## Protein content of human SH-SY5Y neuroblastoma cells [1-501 of 7526]

SH-SY5Y is a widely used human neuroblastoma cell line, subcloned from SK-N-SH, and often used as a model of neurons. Whole cell pellets were lysed, digested and measured by label-free data-independent acquisition. These cells served as the untreated reference in a study of how metabolite supplements affect extracellular vesicle uptake.

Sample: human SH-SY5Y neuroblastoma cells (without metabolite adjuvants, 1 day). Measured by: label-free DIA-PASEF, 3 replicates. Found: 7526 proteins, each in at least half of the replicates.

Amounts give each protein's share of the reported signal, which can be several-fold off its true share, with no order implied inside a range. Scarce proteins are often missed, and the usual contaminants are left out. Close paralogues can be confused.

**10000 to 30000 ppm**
H1-2 – Histone H1.2
H2AC14 – Histone H2A type 1-J
H2BC15 – Histone H2B type 1-N
H4C1 – Histone H4
PPIA – Peptidyl-prolyl cis-trans isomerase A

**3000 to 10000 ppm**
ACTB – Actin, cytoplasmic 1
ACTG1 – Actin, cytoplasmic 2
GAPDH – Glyceraldehyde-3-phosphate dehydrogenase
H1-5 – Histone H1.5
H2AC21 – Histone H2A type 2-B
H3C15 – Histone H3.2
HNRNPA1 – Heterogeneous nuclear ribonucleoprotein A1
HNRNPA2B1 – Heterogeneous nuclear ribonucleoproteins A2/B1
HNRNPC – Heterogeneous nuclear ribonucleoproteins C1/C2
HNRNPU – Heterogeneous nuclear ribonucleoprotein U
HSP90AA1 – Heat shock protein HSP 90-alpha
HSP90AB1 – Heat shock protein HSP 90-beta
HSPA1A – Heat shock 70 kDa protein 1A
HSPA8 – Heat shock cognate 71 kDa protein
MDH2 – Malate dehydrogenase, mitochondrial
PKM – Pyruvate kinase PKM
SLC25A5 – ADP/ATP translocase 2
SLC25A6 – ADP/ATP translocase 3
TUBA1B – Tubulin alpha-1B chain
TUBA4A – Tubulin alpha-4A chain
TUBB – Tubulin beta chain
UBA52 – Ubiquitin-ribosomal protein eL40 fusion protein
VIM – Vimentin

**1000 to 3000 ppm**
ARHGDIA – Rho GDP-dissociation inhibitor 1
ATP5F1A – ATP synthase F(1) complex subunit alpha, mitochondrial
ATP5F1B – ATP synthase F(1) complex subunit beta, mitochondrial
CALR – Calreticulin
CANX – Calnexin
CFL1 – Cofilin-1
CRMP1 – Dihydropyrimidinase-related protein 1
DHX9 – ATP-dependent RNA helicase A
DPYSL2 – Dihydropyrimidinase-related protein 2
EEF1A1 – Elongation factor 1-alpha 1
EEF1A2 – Elongation factor 1-alpha 2
EEF2 – Elongation factor 2
EFTUD2 – 116 kDa U5 small nuclear ribonucleoprotein component
ENO1 – Alpha-enolase
FAU – Ubiquitin-like FUBI-ribosomal protein eS30 fusion protein
FBL – rRNA 2'-O-methyltransferase fibrillarin
FSCN1 – Fascin
GANAB – Neutral alpha-glucosidase AB
GDI1 – Rab GDP dissociation inhibitor alpha
GNB1 – Guanine nucleotide-binding protein G(I)/G(S)/G(T) subunit beta-1
GSTP1 – Glutathione S-transferase P
H1-0 – Histone H1.0
H1-10 – Histone H1.10
H1-4 – Histone H1.4
H2AZ2 – Histone H2A.V
HMGB1 – High mobility group protein B1
HMGB2 – High mobility group protein B2
HNRNPA3 – Heterogeneous nuclear ribonucleoprotein A3
HNRNPD – Heterogeneous nuclear ribonucleoprotein D0
HNRNPDL – Heterogeneous nuclear ribonucleoprotein D-like
HNRNPH1 – Heterogeneous nuclear ribonucleoprotein H
HNRNPK – Heterogeneous nuclear ribonucleoprotein K
HNRNPM – Heterogeneous nuclear ribonucleoprotein M
HNRNPR – Heterogeneous nuclear ribonucleoprotein R
HSP90B1 – Endoplasmin
HSPA5 – Endoplasmic reticulum chaperone BiP
HSPA9 – Stress-70 protein, mitochondrial
HSPB1 – Heat shock protein beta-1
HSPD1 – 60 kDa heat shock protein, mitochondrial
HSPE1 – 10 kDa heat shock protein, mitochondrial
ILF3 – Interleukin enhancer-binding factor 3
ISOC1 – Isochorismatase domain-containing protein 1
KRT8 – Keratin, type II cytoskeletal 8
LDHA – L-lactate dehydrogenase A chain
LDHB – L-lactate dehydrogenase B chain
LGALS1 – Galectin-1
LMNB1 – Lamin-B1
MACROH2A1 – Core histone macro-H2A.1
MATR3 – Matrin-3
MDH1 – Malate dehydrogenase, cytoplasmic
MIF – Macrophage migration inhibitory factor
MYH10 – Myosin-10
NCL – Nucleolin
NME2 – Nucleoside diphosphate kinase B
NONO – Non-POU domain-containing octamer-binding protein
NPM1 – Nucleophosmin
PARK7 – Parkinson disease protein 7
PARP1 – Poly [ADP-ribose] polymerase 1
PCBP3 – Poly(rC)-binding protein 3
PDIA3 – Protein disulfide-isomerase A3
PDIA6 – Protein disulfide-isomerase A6
PFN1 – Profilin-1
PGAM1 – Phosphoglycerate mutase 1
PGK1 – Phosphoglycerate kinase 1
PHB1 – Prohibitin 1
PHB2 – Prohibitin-2
POTEF – POTE ankyrin domain family member F
PPIB – Peptidyl-prolyl cis-trans isomerase B
PRDX1 – Peroxiredoxin-1
PRDX2 – Peroxiredoxin-2
PRDX6 – Peroxiredoxin-6
PSIP1 – PC4 and SFRS1-interacting protein
RACK1 – Small ribosomal subunit protein RACK1
RAN – GTP-binding nuclear protein Ran
RPL10A – Large ribosomal subunit protein uL1
RPL12 – Large ribosomal subunit protein uL11
RPL13 – Large ribosomal subunit protein eL13
RPL14 – Large ribosomal subunit protein eL14
RPL15 – Large ribosomal subunit protein eL15
RPL18 – Large ribosomal subunit protein eL18
RPL18A – Large ribosomal subunit protein eL20
RPL21 – Large ribosomal subunit protein eL21
RPL23A – Large ribosomal subunit protein uL23
RPL26 – Large ribosomal subunit protein uL24
RPL27 – Large ribosomal subunit protein eL27
RPL27A – Large ribosomal subunit protein uL15
RPL30 – Large ribosomal subunit protein eL30
RPL31 – Large ribosomal subunit protein eL31
RPL35 – Large ribosomal subunit protein uL29
RPL4 – Large ribosomal subunit protein uL4
RPL6 – Large ribosomal subunit protein eL6
RPL7 – Large ribosomal subunit protein uL30
RPL8 – Large ribosomal subunit protein uL2
RPLP2 – Large ribosomal subunit protein P2
RPS11 – Small ribosomal subunit protein uS17
RPS12 – Small ribosomal subunit protein eS12
RPS13 – Small ribosomal subunit protein uS15
RPS14 – Small ribosomal subunit protein uS11
RPS15A – Small ribosomal subunit protein uS8
RPS16 – Small ribosomal subunit protein uS9
RPS18 – Small ribosomal subunit protein uS13
RPS2 – Small ribosomal subunit protein uS5
RPS25 – Small ribosomal subunit protein eS25
RPS26 – Small ribosomal subunit protein eS26
RPS27A – Ubiquitin-ribosomal protein eS31 fusion protein
RPS3 – Small ribosomal subunit protein uS3
RPS3A – Small ribosomal subunit protein eS1
RPS6 – Small ribosomal subunit protein eS6
RPS7 – Small ribosomal subunit protein eS7
RPS8 – Small ribosomal subunit protein eS8
RPS9 – Small ribosomal subunit protein uS4
RPSA – Small ribosomal subunit protein uS2
RTN4 – Reticulon-4
SFPQ – Splicing factor, proline- and glutamine-rich
SLC25A3 – Solute carrier family 25 member 3
SOD2 – Superoxide dismutase [Mn], mitochondrial
SRSF3 – Serine/arginine-rich splicing factor 3
SRSF7 – Serine/arginine-rich splicing factor 7
SSBP1 – Single-stranded DNA-binding protein, mitochondrial
STMN1 – Stathmin
TAGLN2 – Transgelin-2
TPI1 – Triosephosphate isomerase
TPM2 – Tropomyosin beta chain
TRAP1 – Heat shock protein 75 kDa, mitochondrial
TRIM28 – Transcription intermediary factor 1-beta
TUBA1A – Tubulin alpha-1A chain
TUBA8 – Tubulin alpha-8 chain
TUBB2B – Tubulin beta-2B chain
TUBB3 – Tubulin beta-3 chain
TUFM – Elongation factor Tu, mitochondrial
UCHL1 – Ubiquitin carboxyl-terminal hydrolase isozyme L1
YWHAG – 14-3-3 protein gamma

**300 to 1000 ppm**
ACAA2 – 3-ketoacyl-CoA thiolase, mitochondrial
ACAT1 – Acetyl-CoA acetyltransferase, mitochondrial
ACOT7 – Cytosolic acyl coenzyme A thioester hydrolase
ACP1 – Low molecular weight phosphotyrosine protein phosphatase
ACTN1 – Alpha-actinin-1
ACTR3 – Actin-related protein 3
AFG2A – ATPase family gene 2 protein homolog A
AHCY – Adenosylhomocysteinase
AHNAK – Neuroblast differentiation-associated protein AHNAK
AK2 – Adenylate kinase 2, mitochondrial
AKR1B1 – Aldo-keto reductase family 1 member B1
ALDH2 – Aldehyde dehydrogenase, mitochondrial
ALDOA – Fructose-bisphosphate aldolase A
ALYREF – THO complex subunit 4
ANP32A – Acidic leucine-rich nuclear phosphoprotein 32 family member A
ANXA2 – Annexin A2
ANXA5 – Annexin A5
APRT – Adenine phosphoribosyltransferase
ARF1 – ADP-ribosylation factor 1
ARF5 – ADP-ribosylation factor 5
ARPC2 – Actin-related protein 2/3 complex subunit 2
ARPC3 – Actin-related protein 2/3 complex subunit 3
ARPC4 – Actin-related protein 2/3 complex subunit 4
ATP2A2 – Sarcoplasmic/endoplasmic reticulum calcium ATPase 2
ATP5F1C – ATP synthase F(1) complex subunit gamma, mitochondrial
ATP5ME – ATP synthase F(0) complex subunit e, mitochondrial
ATP5MF – ATP synthase F(0) complex subunit f, mitochondrial
ATP5MG – ATP synthase F(0) complex subunit g, mitochondrial
ATP5PB – ATP synthase peripheral stalk subunit b, mitochondrial
ATP5PD – ATP synthase peripheral stalk subunit d, mitochondrial
ATP5PO – ATP synthase peripheral stalk subunit OSCP, mitochondrial
BCAP31 – B-cell receptor-associated protein 31
BLVRA – Biliverdin reductase A
BSG – Basigin
C1QBP – Complement component 1 Q subcomponent-binding protein, mitochondrial
CACYBP – Calcyclin-binding protein
CALD1 – Caldesmon
CALU – Calumenin
CAP1 – Adenylyl cyclase-associated protein 1
CAPZA1 – F-actin-capping protein subunit alpha-1
CAPZB – F-actin-capping protein subunit beta
CBX1 – Chromobox protein homolog 1
CBX3 – Chromobox protein homolog 3
CCAR2 – Cell cycle and apoptosis regulator protein 2
CCT2 – T-complex protein 1 subunit beta
CCT3 – T-complex protein 1 subunit gamma
CCT4 – T-complex protein 1 subunit delta
CCT5 – T-complex protein 1 subunit epsilon
CCT6A – T-complex protein 1 subunit zeta
CCT7 – T-complex protein 1 subunit eta
CCT8 – T-complex protein 1 subunit theta
CDC37 – Hsp90 co-chaperone Cdc37
CDK9 – Cyclin-dependent kinase 9
CIRBP – Cold-inducible RNA-binding protein
CKB – Creatine kinase B-type
CLTC – Clathrin heavy chain 1
COX4I1 – Cytochrome c oxidase subunit 4 isoform 1, mitochondrial
CRABP1 – Cellular retinoic acid-binding protein 1
CS – Citrate synthase, mitochondrial
CTSB – Cathepsin B
CTSD – Cathepsin D
CYB5B – Cytochrome b5 type B
CYCS – Cytochrome c
DBN1 – Drebrin
DDAH2 – Putative hydrolase DDAH2
DDOST – Dolichyl-diphosphooligosaccharide--protein glycosyltransferase 48 kDa subunit
DDT – D-dopachrome decarboxylase
DDX21 – Nucleolar RNA helicase 2
DDX39B – Spliceosome RNA helicase DDX39B
DDX3X – ATP-dependent RNA helicase DDX3X
DDX5 – Probable ATP-dependent RNA helicase DDX5
DDX50 – ATP-dependent RNA helicase DDX50
DEK – Protein DEK
DLD – Dihydrolipoyl dehydrogenase, mitochondrial
DSTN – Destrin
DUT – Deoxyuridine 5'-triphosphate nucleotidohydrolase, mitochondrial
DYNC1H1 – Cytoplasmic dynein 1 heavy chain 1
DYNLL1 – Dynein light chain 1, cytoplasmic
ECH1 – Delta(3,5)-Delta(2,4)-dienoyl-CoA isomerase, mitochondrial
EEF1B2 – Elongation factor 1-beta
EEF1D – Elongation factor 1-delta
EEF1G – Elongation factor 1-gamma
EIF4A1 – Eukaryotic initiation factor 4A-I
EIF4A3 – Eukaryotic initiation factor 4A-III
EIF4H – Eukaryotic translation initiation factor 4H
EIF5A – Eukaryotic translation initiation factor 5A-1
EIF6 – Eukaryotic translation initiation factor 6
ELAVL1 – ELAV-like protein 1
ELAVL4 – ELAV-like protein 4
ERH – Enhancer of rudimentary homolog
ERP29 – Endoplasmic reticulum resident protein 29
EWSR1 – RNA-binding protein EWS
EZR – Ezrin
FABP5 – Fatty acid-binding protein 5
FASN – Fatty acid synthase
FEN1 – Flap endonuclease 1
FH – Fumarate hydratase, mitochondrial
FKBP4 – Peptidyl-prolyl cis-trans isomerase FKBP4
FLNA – Filamin-A
FUBP1 – Far upstream element-binding protein 1
GART – Trifunctional purine biosynthetic protein adenosine-3
GCN1 – Stalled ribosome sensor GCN1
GNAI2 – Guanine nucleotide-binding protein G(i) subunit alpha-2
GNAI3 – Guanine nucleotide-binding protein G(i) subunit alpha-3
GNB2 – Guanine nucleotide-binding protein G(I)/G(S)/G(T) subunit beta-2
GOT2 – Aspartate aminotransferase, mitochondrial
GPI – Glucose-6-phosphate isomerase
GSTO1 – Glutathione S-transferase omega-1
GTF2I – General transcription factor II-I
H2AZ1 – Histone H2A.Z
H2BC11 – Histone H2B type 1-J
HADHA – Trifunctional enzyme subunit alpha, mitochondrial
HADHB – Trifunctional enzyme subunit beta, mitochondrial
HDAC2 – Histone deacetylase 2
HDGF – Hepatoma-derived growth factor
HK1 – Hexokinase-1
HNRNPA0 – Heterogeneous nuclear ribonucleoprotein A0
HNRNPAB – Heterogeneous nuclear ribonucleoprotein A/B
HNRNPF – Heterogeneous nuclear ribonucleoprotein F
HNRNPH2 – Heterogeneous nuclear ribonucleoprotein H2
HNRNPH3 – Heterogeneous nuclear ribonucleoprotein H3
HNRNPL – Heterogeneous nuclear ribonucleoprotein L
HNRNPUL2 – Heterogeneous nuclear ribonucleoprotein U-like protein 2
HP1BP3 – Heterochromatin protein 1-binding protein 3
HSD17B10 – 3-hydroxyacyl-CoA dehydrogenase type-2
HYOU1 – Hypoxia up-regulated protein 1
IDH1 – Isocitrate dehydrogenase [NADP] cytoplasmic
IDH2 – Isocitrate dehydrogenase [NADP], mitochondrial
ILF2 – Interleukin enhancer-binding factor 2
ITGB1 – Integrin beta-1
KHDRBS1 – KH domain-containing, RNA-binding, signal transduction-associated protein 1
KHSRP – Far upstream element-binding protein 2
KPNB1 – Importin subunit beta-1
KRT19 – Keratin, type I cytoskeletal 19
LMAN2 – Vesicular integral-membrane protein VIP36
LMNA – Prelamin-A/C
LRPPRC – Leucine-rich PPR motif-containing protein, mitochondrial
LRRC59 – Leucine-rich repeat-containing protein 59
MACROH2A2 – Core histone macro-H2A.2
MAGOH – Protein mago nashi homolog
MAP1B – Microtubule-associated protein 1B
MARCKSL1 – MARCKS-related protein
MCM2 – DNA replication licensing factor MCM2
MCM5 – DNA replication licensing factor MCM5
MGST3 – Glutathione S-transferase 3, mitochondrial
MT-CO2 – Cytochrome c oxidase subunit 2
MYH9 – Myosin-9
MYL12B – Myosin regulatory light chain 12B
MYL6 – Myosin light polypeptide 6
NACA – Nascent polypeptide-associated complex subunit alpha
NAP1L1 – Nucleosome assembly protein 1-like 1
NAP1L4 – Nucleosome assembly protein 1-like 4
NASP – Nuclear autoantigenic sperm protein
NAXE – NAD(P)H-hydrate epimerase
NDUFA13 – NADH dehydrogenase [ubiquinone] 1 alpha subcomplex subunit 13
NIPSNAP1 – Protein NipSnap homolog 1
NME1 – Nucleoside diphosphate kinase A
NUDC – Nuclear migration protein nudC
P0DN76
P4HB – Protein disulfide-isomerase
PA2G4 – Proliferation-associated protein 2G4
PABPC1 – Polyadenylate-binding protein 1
PAFAH1B2 – Platelet-activating factor acetylhydrolase IB subunit alpha2
PAFAH1B3 – Platelet-activating factor acetylhydrolase IB subunit alpha1
PAICS – Bifunctional phosphoribosylaminoimidazole carboxylase/phosphoribosylaminoimidazole succinocarboxamide synthetase
PCBP1 – Poly(rC)-binding protein 1
PCBP2 – Poly(rC)-binding protein 2
PCNA – Proliferating cell nuclear antigen
PDAP1 – 28 kDa heat- and acid-stable phosphoprotein
PDIA4 – Protein disulfide-isomerase A4
PEBP1 – Phosphatidylethanolamine-binding protein 1
PFDN2 – Prefoldin subunit 2
PFKP – ATP-dependent 6-phosphofructokinase, platelet type
PFN2 – Profilin-2
PGD – 6-phosphogluconate dehydrogenase, decarboxylating
PGRMC1 – Membrane-associated progesterone receptor component 1
PHGDH – D-3-phosphoglycerate dehydrogenase
PPA1 – Inorganic pyrophosphatase
PPM1G – Protein phosphatase 1G
PPP2CA – Serine/threonine-protein phosphatase 2A catalytic subunit alpha isoform
PPP2R1A – Serine/threonine-protein phosphatase 2A 65 kDa regulatory subunit A alpha isoform
PRAF2 – PRA1 family protein 2
PRDX3 – Thioredoxin-dependent peroxide reductase, mitochondrial
PRDX5 – Peroxiredoxin-5, mitochondrial
PRKCA – Protein kinase C alpha type
PRKCSH – Glucosidase 2 subunit beta
PRKDC – DNA-dependent protein kinase catalytic subunit
PRMT1 – Protein arginine N-methyltransferase 1
PRPF19 – Pre-mRNA-processing factor 19
PRRX2 – Paired mesoderm homeobox protein 2
PSMA1 – Proteasome subunit alpha type-1
PSMA4 – Proteasome subunit alpha type-4
PSMA6 – Proteasome subunit alpha type-6
PSMA7 – Proteasome subunit alpha type-7
PSMB6 – Proteasome subunit beta type-6
PTBP1 – Polypyrimidine tract-binding protein 1
PTBP3 – Polypyrimidine tract-binding protein 3
PTGES3 – Prostaglandin E synthase 3
PTMS – Parathymosin
RAB11A – Ras-related protein Rab-11A
RAB11B – Ras-related protein Rab-11B
RAB1A – Ras-related protein Rab-1A
RAB1C – Putative Ras-related protein Rab-1C
RAB3D – Ras-related protein Rab-3D
RAB5A – Ras-related protein Rab-5A
RAB5B – Ras-related protein Rab-5B
RAB7A – Ras-related protein Rab-7a
RAB8B – Ras-related protein Rab-8B
RAC1 – Ras-related C3 botulinum toxin substrate 1
RAC2 – Ras-related C3 botulinum toxin substrate 2
RALY – RNA-binding protein Raly
RANBP1 – Ran-specific GTPase-activating protein
RAP1A – Ras-related protein Rap-1A
RARS1 – Arginine--tRNA ligase, cytoplasmic
RBBP7 – Histone-binding protein RBBP7
RBM14 – RNA-binding protein 14
RBMX – RNA-binding motif protein, X chromosome
RBP1 – Retinol-binding protein 1
RCC1 – Regulator of chromosome condensation
RCC2 – Protein RCC2
RHOA – Transforming protein RhoA
RPL10 – Large ribosomal subunit protein uL16
RPL11 – Large ribosomal subunit protein uL5
RPL13A – Large ribosomal subunit protein uL13
RPL17 – Large ribosomal subunit protein uL22
RPL19 – Large ribosomal subunit protein eL19
RPL22 – Large ribosomal subunit protein eL22
RPL23 – Large ribosomal subunit protein uL14
RPL24 – Large ribosomal subunit protein eL24
RPL28 – Large ribosomal subunit protein eL28
RPL29 – Large ribosomal subunit protein eL29
RPL3 – Large ribosomal subunit protein uL3
RPL32 – Large ribosomal subunit protein eL32
RPL34 – Large ribosomal subunit protein eL34
RPL35A – Large ribosomal subunit protein eL33
RPL36 – Large ribosomal subunit protein eL36
RPL37A – Large ribosomal subunit protein eL43
RPL38 – Large ribosomal subunit protein eL38
RPL5 – Large ribosomal subunit protein uL18
RPL7A – Large ribosomal subunit protein eL8
RPL9 – Large ribosomal subunit protein uL6
RPLP0 – Large ribosomal subunit protein uL10
RPLP1 – Large ribosomal subunit protein P1
RPN1 – Dolichyl-diphosphooligosaccharide--protein glycosyltransferase subunit 1
RPS10 – Small ribosomal subunit protein eS10
RPS19 – Small ribosomal subunit protein eS19
RPS20 – Small ribosomal subunit protein uS10
RPS21 – Small ribosomal subunit protein eS21
RPS23 – Small ribosomal subunit protein uS12
RPS24 – Small ribosomal subunit protein eS24
RPS27 – Small ribosomal subunit protein eS27
RPS28 – Small ribosomal subunit protein eS28
RPS29 – Small ribosomal subunit protein uS14
RPS4X – Small ribosomal subunit protein eS4, X isoform
RPS5 – Small ribosomal subunit protein uS7
RSL1D1 – Ribosomal L1 domain-containing protein 1
RUVBL1 – RuvB-like 1
RUVBL2 – RuvB-like 2
SAFB – Scaffold attachment factor B1
SAP18 – Histone deacetylase complex subunit SAP18
SAR1A – Small COPII coat GTPase SAR1A
SEPTIN2 – Septin-2
SEPTIN7 – Septin-7
SERBP1 – SERPINE1 mRNA-binding protein 1
SERPINH1 – Serpin H1
SET – Protein SET
SF3B3 – Splicing factor 3B subunit 3
SFXN1 – Sideroflexin-1
SHMT2 – Serine hydroxymethyltransferase, mitochondrial
SLC25A12 – Electrogenic aspartate/glutamate antiporter SLC25A12, mitochondrial
SLC25A13 – Electrogenic aspartate/glutamate antiporter SLC25A13, mitochondrial
SLC25A4 – ADP/ATP translocase 1
SLIRP – SRA stem-loop-interacting RNA-binding protein, mitochondrial
SMARCA5 – SWI/SNF-related matrix-associated actin-dependent regulator of chromatin subfamily A member 5
SND1 – Staphylococcal nuclease domain-containing protein 1
SNRNP200 – U5 small nuclear ribonucleoprotein 200 kDa helicase
SNRNP70 – U1 small nuclear ribonucleoprotein 70 kDa
SNRPD1 – Small nuclear ribonucleoprotein Sm D1
SNRPD2 – Small nuclear ribonucleoprotein Sm D2
SNRPD3 – Small nuclear ribonucleoprotein Sm D3
SNRPE – Small nuclear ribonucleoprotein E
SNRPF – Small nuclear ribonucleoprotein F
SNRPG – Small nuclear ribonucleoprotein G
SNRPN – Small nuclear ribonucleoprotein-associated protein N
SNU13 – NHP2-like protein 1
SOD1 – Superoxide dismutase [Cu-Zn]
SPCS2 – Signal peptidase complex subunit 2
SRP14 – Signal recognition particle 14 kDa protein
SRP9 – Signal recognition particle 9 kDa protein
SRSF1 – Serine/arginine-rich splicing factor 1
SRSF2 – Serine/arginine-rich splicing factor 2
SRSF6 – Serine/arginine-rich splicing factor 6
SRSF9 – Serine/arginine-rich splicing factor 9
SSRP1 – FACT complex subunit SSRP1
STIP1 – Stress-induced-phosphoprotein 1
STMN2 – Stathmin-2
STOML2 – Stomatin-like protein 2, mitochondrial
STRBP – Spermatid perinuclear RNA-binding protein
SUMO1 – Small ubiquitin-related modifier 1
SUMO2 – Small ubiquitin-related modifier 2
SUPT16H – FACT complex subunit SPT16
SUPT6H – Transcription elongation factor SPT6
SYNCRIP – Heterogeneous nuclear ribonucleoprotein Q
TAF15 – TATA-binding protein-associated factor 2N
TCP1 – T-complex protein 1 subunit alpha
TIA1 – Cytotoxic granule associated RNA binding protein TIA1
TKT – Transketolase
TMED10 – Transmembrane emp24 domain-containing protein 10
TMPO – Lamina-associated polypeptide 2, isoforms beta/gamma
TOP2B – DNA topoisomerase 2-beta
TPM1 – Tropomyosin alpha-1 chain
TPM3 – Tropomyosin alpha-3 chain
TPM4 – Tropomyosin alpha-4 chain
TRA2A – Transformer-2 protein homolog alpha
TRA2B – Transformer-2 protein homolog beta
TUBB2A – Tubulin beta-2A chain
TUBB4A – Tubulin beta-4A chain
TUBB4B – Tubulin beta-4B chain
TUBB6 – Tubulin beta-6 chain
TXN – Thioredoxin
TXNDC17 – Thioredoxin domain-containing protein 17
U2AF2 – Splicing factor U2AF 65 kDa subunit
UBA1 – Ubiquitin-like modifier-activating enzyme 1
UBE2D2 – Ubiquitin-conjugating enzyme E2 D2
UBE2I – SUMO-conjugating enzyme UBC9
UBE2N – Ubiquitin-conjugating enzyme E2 N
UBE2V2 – Ubiquitin-conjugating enzyme E2 variant 2
VAT1 – Synaptic vesicle membrane protein VAT-1 homolog
VCP – Transitional endoplasmic reticulum ATPase
VDAC1 – Non-selective voltage-gated ion channel VDAC1
VDAC2 – Non-selective voltage-gated ion channel VDAC2
VGF – Neurosecretory protein VGF
WDR1 – WD repeat-containing protein 1
XRCC5 – X-ray repair cross-complementing protein 5
XRCC6 – X-ray repair cross-complementing protein 6
YBX1 – Y-box-binding protein 1
YWHAB – 14-3-3 protein beta/alpha
YWHAE – 14-3-3 protein epsilon
YWHAQ – 14-3-3 protein theta
YWHAZ – 14-3-3 protein zeta/delta
ZFPL1 – Zinc finger protein-like 1

Histones, cytoskeletal proteins such as beta-actin, tubulins, cofilin and profilin, chaperones and glycolytic enzymes dominate the top of the list. Vimentin and galectin-1 rank high, consistent with the mixed neuroblastic and substrate-adherent character of this line. The neuronal tubulin TUBB2B also ranks high.